== Danio rerio pfdn6 (Prefoldin subunit 6) ==

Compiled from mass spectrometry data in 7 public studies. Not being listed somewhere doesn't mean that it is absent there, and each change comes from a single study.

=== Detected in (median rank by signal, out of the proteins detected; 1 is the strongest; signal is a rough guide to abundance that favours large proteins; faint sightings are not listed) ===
endothelial cells  no. 370 of 2000 (1 study)
larval trunk  no. 950 of 5700 (1 study)
liver  no. 1400 of 5200 (1 study)
ventricle  no. 1500 of 5000 (1 study)
atrium  no. 1600 of 5300 (1 study)
embryo  no. 1000 of 1500 (1 study)
eye  no. 1500 of 2700 (1 study)
sperm  no. 2200 of 4700 (1 study)